# Nose resistant to fluoxetine protein 6 (nrf-6), Caenorhabditis elegans

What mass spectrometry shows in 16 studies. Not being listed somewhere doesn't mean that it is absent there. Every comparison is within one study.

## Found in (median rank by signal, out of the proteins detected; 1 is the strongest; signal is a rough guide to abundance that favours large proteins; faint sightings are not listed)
• intestine; #810 of 2100 (1 study)
• young adult; #1900 of 5200 (2 studies, 1200 to 2600)
• whole animal; #2400 of 5500 (2 studies, 2100 to 2700)
• gravid adult; #2100 of 3400 (1 study)
• whole body; #2700 of 5200 (6 studies, 2100 to 3100)
• whole organism; #3100 of 4900 (2 studies)

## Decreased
• adult day 10 vs adult day 5 [single whole adult Caenorhabditis elegans worms]: 1.6x (n=10)

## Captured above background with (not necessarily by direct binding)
• SUTU-7::TurboID pull-down vs rab-3 promoter TurboID control pull-down [streptavidin pull-downs from whole-worm lysates of Caenorhabditis elegans]: quantified only in SUTU-7 TurboID (n=3)

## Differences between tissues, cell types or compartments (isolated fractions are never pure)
• gonad vs intestine, single-worm tissue [Caenorhabditis elegans]: quantified only in intestine, 1 worm (n=6)
• gonad vs intestine, tissue pooled from five worms [Caenorhabditis elegans]: quantified only in intestine, 5 worms (n=4)
• gonad vs intestine [Caenorhabditis elegans]: quantified only in intestine (n=3)